# Amuc_0209, dTDP-glucose 4,6-dehydratase, Akkermansia muciniphila

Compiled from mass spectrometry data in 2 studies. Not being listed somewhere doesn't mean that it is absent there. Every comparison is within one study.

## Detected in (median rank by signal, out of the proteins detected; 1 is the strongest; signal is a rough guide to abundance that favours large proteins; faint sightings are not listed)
  cultured cells: no. 980 of 1500 (1 study)

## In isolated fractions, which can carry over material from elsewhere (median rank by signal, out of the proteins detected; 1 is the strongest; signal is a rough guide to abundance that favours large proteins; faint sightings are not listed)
  cultured cells, extracellular vesicles: no. 270 of 1200 (1 study)

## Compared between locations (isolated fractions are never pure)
  extracellular vesicles vs EV-free supernatant [secreted fractions of Akkermansia muciniphila culture medium]: 3x higher (n=3)